## Gallus gallus SMC4 (Structural maintenance of chromosomes protein)

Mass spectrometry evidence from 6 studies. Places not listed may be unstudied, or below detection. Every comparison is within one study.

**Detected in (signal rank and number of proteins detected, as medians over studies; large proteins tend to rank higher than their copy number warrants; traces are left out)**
- bursa of Fabricius (Gallus gallus with Reticuloendotheliosis virus); no. 55 of 5600 (1 study)
- DT40 cells; no. 410 of 5100 (2 studies, 260 to 570)
- midbrain; no. 760 of 5800 (1 study)
- embryonic fibroblasts; no. 680 of 2300 (1 study)
- chondrogenic micromass culture; no. 1300 of 5900 (1 study)

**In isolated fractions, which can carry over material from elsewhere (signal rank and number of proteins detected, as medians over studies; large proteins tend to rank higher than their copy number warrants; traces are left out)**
- DT40 cells, chromatin; no. 570 of 4200 (1 study)

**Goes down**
- day 15 vs day 1 of chondrogenic culture [chondrogenic micromass cultures from chicken embryonic limb bud chondroprogenitor cells]: 6.4x (n=3)
- day 6 vs day 1 of chondrogenic culture [chondrogenic micromass cultures from chicken embryonic limb bud chondroprogenitor cells]: 3.1x (n=3)